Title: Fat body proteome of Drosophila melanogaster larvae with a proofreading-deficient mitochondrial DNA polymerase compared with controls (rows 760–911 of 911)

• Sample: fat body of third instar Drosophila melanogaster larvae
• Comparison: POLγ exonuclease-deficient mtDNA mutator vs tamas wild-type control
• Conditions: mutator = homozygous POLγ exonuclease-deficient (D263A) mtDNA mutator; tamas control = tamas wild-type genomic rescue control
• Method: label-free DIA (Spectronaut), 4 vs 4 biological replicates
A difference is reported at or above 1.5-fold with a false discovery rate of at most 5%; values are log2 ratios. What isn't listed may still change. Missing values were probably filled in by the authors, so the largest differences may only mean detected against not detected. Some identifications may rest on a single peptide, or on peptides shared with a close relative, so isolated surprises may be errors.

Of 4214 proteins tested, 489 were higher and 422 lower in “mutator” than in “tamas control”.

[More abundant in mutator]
• TrpRS-m (Tryptophanyl-tRNA synthetase): +0.8, 4/4 agree
• GstZ1 (Probable maleylacetoacetate isomerase 1): +0.8, 4/4 agree
• Dmel\CG10194 (GH04973p): +0.8, 4/4 agree
• AhcyL1 (Adenosylhomocysteinase-like 1): +0.8, 4/4 agree
• c12.2 (C12.2, isoform A): +0.8, 4/4 agree
• RabGGTa (Geranylgeranyl transferase type-2 subunit alpha): +0.8, 4/4 agree
• RPA1 (Replication protein A 70 kDa DNA-binding subunit): +0.8, 4/4 agree
• Ppn (Papilin): +0.8, 4/4 agree
• Spg7 (Paraplegin, isoform A): +0.8, 4/4 agree
• CAHbeta (Carbonic anhydrase): +0.8, 4/4 agree
• RPA2 (CG9273 protein): +0.8, 4/4 agree
• ScsbetaA (Succinate--CoA ligase): +0.8, 4/4 agree
• Cyp9f2 (Probable cytochrome P450 9f2): +0.8, 4/4 agree
• P5cr-2 (Pyrroline-5-carboxylate reductase): +0.8, 4/4 agree
• Dmel\CG14130 (IP06473p): +0.8, 4/4 agree
• Idgf3 (Chitinase-like protein Idgf3): +0.8, 4/4 agree
• Hmgs (3-hydroxy-3-methylglutaryl coenzyme A synthase): +0.8, 4/4 agree
• l(2)03659 (Probable multidrug resistance-associated protein lethal(2)03659): +0.8, 4/4 agree
• Dmel\CG11771 (LD37516p): +0.8, 4/4 agree
• bor (ATPase family AAA domain-containing protein 3A homolog): +0.8, 4/4 agree
• Opa1 (Dynamin-like 120 kDa protein, form S1): +0.8, 4/4 agree
• Dmel\CG3448 (RE59279p): +0.8, 4/4 agree
• kst (Karst, isoform E): +0.8, 4/4 agree
• GstO3 (Glutathione S transferase O3): +0.8, 4/4 agree
• Yqy (SD10554p): +0.8, 4/4 agree
• Aldh (Aldehyde dehydrogenase): +0.8, 4/4 agree
• sun (Protein stunted): +0.8, 4/4 agree
• Mtpalpha (Enoyl-CoA hydratase): +0.8, 4/4 agree
• alpha-Est2 (Alpha-Esterase-2, isoform A): +0.8, 4/4 agree
• Atpalpha (Sodium/potassium-transporting ATPase subunit alpha): +0.8, 4/4 agree
• rho-7 (Presenilins-associated rhomboid-like protein, mitochondrial): +0.7, 4/4 agree
• Dmel\CG4293 (Uncharacterized protein, isoform E): +0.7, 4/4 agree
• Cyp4ac1 (Probable cytochrome P450 4ac1): +0.7, 4/4 agree
• Uqcc1 (Ubiquinol-cytochrome c reductase complex assembly factor 1): +0.7, 4/4 agree
• Scsalpha1 (Succinate--CoA ligase [ADP/GDP-forming] subunit alpha, mitochondrial): +0.7, 4/4 agree
• Spn55B (SD11922p): +0.7, 4/4 agree
• ACSL1 (Long-chain-fatty-acid--CoA ligase): +0.7, 4/4 agree
• CG10074 (Ankyrin repeat-rich membrane spanning, isoform I): +0.7, 4/4 agree
• asrij (OCIA domain-containing protein 1): +0.7, 4/4 agree
• Rae1 (Protein Rae1): +0.7, 4/4 agree
• robl (Dynein light chain roadblock): +0.7, 4/4 agree
• T3dh (Probable hydroxyacid-oxoacid transhydrogenase, mitochondrial): +0.7, 4/4 agree
• ras (Inosine-5'-monophosphate dehydrogenase): +0.7, 4/4 agree
• Mtpbeta (acetyl-CoA C-acyltransferase): +0.7, 4/4 agree
• Dmel\CG11655 (RH04535p): +0.7, 4/4 agree
• Sply (Sphingosine-1-phosphate lyase): +0.7, 4/4 agree
• Ssadh (Succinate-semialdehyde dehydrogenase): +0.7, 4/4 agree
• Pgant5 (Polypeptide N-acetylgalactosaminyltransferase 5): +0.7, 4/4 agree
• Nep2 (Neprilysin-2): +0.7, 4/4 agree
• Glyctk (Glycerate kinase): +0.7, 4/4 agree
• Hmt-1 (ABC-type heme transporter ABCB6): +0.7, 4/4 agree
• Strica (DREAM): +0.7, 4/4 agree
• Dmel\CG11893 (IP11926p): +0.7, 4/4 agree
• Sod2 (Superoxide dismutase [Mn], mitochondrial): +0.7, 4/4 agree
• Syt14 (Synaptotagmin 14, isoform D): +0.7, 4/4 agree
• alpha-Est10 (Carboxylic ester hydrolase): +0.7, 4/4 agree
• Dmel\CG15908 (Synaptic plasticity regulator PANTS): +0.7, 4/4 agree
• Cypl (Peptidyl-prolyl cis-trans isomerase): +0.7, 4/4 agree
• Golgin245 (Golgin-245): +0.7, 4/4 agree
• Dmel\CG6726 (N-acyl-aliphatic-L-amino acid amidohydrolase): +0.7, 4/4 agree
• anon-WO0118547.367 (3-oxoacyl-[acyl-carrier-protein] synthase): +0.7, 4/4 agree
• Idh3b (Isocitric dehydrogenase subunit beta): +0.7, 4/4 agree
• AcCoAS (Acetyl-coenzyme A synthetase): +0.7, 4/4 agree
• Roe1 (GrpE protein homolog, mitochondrial): +0.7, 4/4 agree
• nrv1 (Sodium/potassium-transporting ATPase subunit beta-1): +0.7, 4/4 agree
• RpLP2 (Large ribosomal subunit protein P2): +0.7, 4/4 agree
• CstF64 (Cleavage stimulation factor 64 kD subunit): +0.7, 4/4 agree
• ALT (alanine transaminase): +0.7, 4/4 agree
• anon-WO0172774.89 (Uncharacterized protein, isoform A): +0.7, 4/4 agree
• Lasp (LIM and SH3 domain protein Lasp): +0.7, 4/4 agree
• Dmel\CG12567 (LD01937p): +0.7, 4/4 agree
• AkhR (Adipokinetic hormone receptor, isoform C): +0.7, 4/4 agree
• Bmcp (Mitochondrial uncoupling protein Bmcp): +0.7, 4/4 agree
• Dmel\CG8607 (Uncharacterized protein): +0.7, 4/4 agree
• Trxr1 (Thioredoxin reductase 1, mitochondrial): +0.7, 4/4 agree
• schlank (LD18904p): +0.7, 4/4 agree
• Wbp2 (MIP27169p): +0.7, 4/4 agree
• Nfs1 (Cysteine desulfurase, mitochondrial): +0.6, 4/4 agree
• Pngl (Peptide-N(4)-(N-acetyl-beta-glucosaminyl)asparagine amidase): +0.6, 4/4 agree
• CPT2 (Carnitine palmitoyltransferase 2): +0.6, 4/4 agree
• Cog8 (Conserved oligomeric Golgi complex subunit 8): +0.6, 4/4 agree
• VhaAC39-1 (V-type proton ATPase subunit d 1): +0.6, 4/4 agree
• EG:22E5.5 (SD06560p): +0.6, 4/4 agree
• Dmel\CG2915 (Zinc carboxypeptidase A 1): +0.6, 4/4 agree
• CCG31673 (Glyoxylate reductase/hydroxypyruvate reductase): +0.6, 4/4 agree
• Idgf2 (Chitinase-like protein Idgf2): +0.6, 4/4 agree
• Rab3-GAP (Rab3 GTPase-activating protein non-catalytic subunit): +0.6, 4/4 agree
• D2hgdh (D-2-hydroxyglutarate dehydrogenase, mitochondrial): +0.6, 4/4 agree
• Dys (Dystrophin, isoforms A/C/F/G/H): +0.6, 4/4 agree
• CG12375 (Beta-lactamase-like protein 2 homolog): +0.6, 4/4 agree
• Oadh (Probable 2-oxoadipate dehydrogenase complex component E1 homolog): +0.6, 4/4 agree
• salm (Homeotic protein spalt-major): +0.6, 4/4 agree
• BcDNA:RE30346 (Uncharacterized protein, isoform C): +0.6, 4/4 agree
• fiz (Fezzik, isoform A): +0.6, 4/4 agree
• Lsd-1 (Lipid storage droplets surface-binding protein 1): +0.6, 4/4 agree
• Ugt37D1 (FI03416p): +0.6, 4/4 agree
• Gpo1 (Glycerol-3-phosphate dehydrogenase): +0.6, 4/4 agree
• cyri (GH09096p): +0.6, 4/4 agree
• Galphas (G protein alpha s subunit): +0.6, 4/4 agree
• Txl (AT08565p): +0.6, 4/4 agree
• Gbeta13F (Guanine nucleotide-binding protein subunit beta-1): +0.6, 4/4 agree
• Sfxn1-3 (Sideroflexin-1-3): +0.6, 4/4 agree
• Lsd-2 (Lipid storage droplets surface-binding protein 2): +0.6, 4/4 agree
• mAcon1 (Aconitate hydratase, mitochondrial): +0.6, 4/4 agree
• Dmel\CG4335 (Epsilon-trimethyllysine 2-oxoglutarate dioxygenase): +0.6, 4/4 agree
• nmd (GH08677p): +0.6, 4/4 agree
• Gdh (Glutamate dehydrogenase, mitochondrial): +0.6, 4/4 agree
• SH3PX1 (Sorting nexin): +0.6, 4/4 agree
• Dmel\CG12560 (IP09231p): +0.6, 4/4 agree

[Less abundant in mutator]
• Lsp1gamma (Larval serum protein 1 gamma chain): -0.6, 4/4 agree
• Nt5b (5' nucleotidase B, isoform E): -0.6, 4/4 agree
• Glyp (Glycogen phosphorylase): -0.6, 4/4 agree
• Cse1 (Exportin-2): -0.6, 4/4 agree
• eIF5 (Eukaryotic translation initiation factor 5): -0.6, 4/4 agree
• RpL35 (60S ribosomal protein L35): -0.6, 4/4 agree
• ValRS (Valine--tRNA ligase): -0.6, 4/4 agree
• mt:ND5 (NADH-ubiquinone oxidoreductase chain 5): -0.6, 4/4 agree
• spidey (RH59310p): -0.6, 4/4 agree
• BEST:CK00496 (Uncharacterized protein, isoform A): -0.6, 4/4 agree
• eIF2beta (Eukaryotic translation initiation factor 2 subunit 2): -0.6, 4/4 agree
• Naprt (Nicotinate phosphoribosyltransferase): -0.6, 4/4 agree
• beta-PheRS (Phenylalanine--tRNA ligase beta subunit): -0.6, 4/4 agree
• eIF2A (Eukaryotic translation initiation factor 2A): -0.6, 4/4 agree
• PDCD-5 (GEO07442p1): -0.6, 4/4 agree
• AGBE (1,4-alpha-glucan branching enzyme): -0.6, 4/4 agree
• Mms19 (MMS19 nucleotide excision repair protein): -0.6, 4/4 agree
• Inx2 (Innexin inx2): -0.6, 4/4 agree
• Gdi (Rab GDP dissociation inhibitor): -0.6, 4/4 agree
• Shmt (Serine hydroxymethyltransferase): -0.6, 4/4 agree
• RpS15 (40S ribosomal protein S15): -0.6, 4/4 agree
• kra (Protein krasavietz): -0.6, 4/4 agree
• Mtp (Microsomal triacylglycerol transfer protein): -0.6, 4/4 agree
• dj-1beta (Protein dj-1beta): -0.6, 4/4 agree
• RpS8 (Small ribosomal subunit protein eS8): -0.6, 4/4 agree
• TBC1D5 (GH10459p): -0.6, 4/4 agree
• Uba5 (Ubiquitin-like modifier-activating enzyme 5): -0.6, 4/4 agree
• Pfdn5 (Probable prefoldin subunit 5): -0.6, 4/4 agree
• Argl (Argininosuccinate lyase, isoform B): -0.6, 4/4 agree
• Gel (Gelsolin): -0.6, 4/4 agree
• eEF1gamma (Elongation factor 1-gamma): -0.6, 4/4 agree
• CCT5 (CCT-epsilon): -0.6, 4/4 agree
• Stam (Jak pathway signal transduction adaptor molecule): -0.6, 4/4 agree
• Dmel\CG11241 (Alanine--glyoxylate aminotransferase 2, mitochondrial): -0.6, 4/4 agree
• RpL32 (Large ribosomal subunit protein eL32): -0.6, 4/4 agree
• srp (Box A-binding factor): -0.6, 4/4 agree
• Atg18a (WD repeat domain phosphoinositide-interacting protein 2): -0.6, 4/4 agree
• ND-AGGG (GEO11417p1): -0.6, 4/4 agree
• und (Methionine aminopeptidase 2): -0.6, 4/4 agree
• Pdcd4 (Programmed cell death protein 4): -0.6, 4/4 agree
• Adh (Alcohol dehydrogenase): -0.6, 4/4 agree
• Naa15-16 (N(Alpha)-acetyltransferase 15/16, isoform A): -0.6, 4/4 agree
• Usp47 (Ubiquitin carboxyl-terminal hydrolase 47): -0.6, 4/4 agree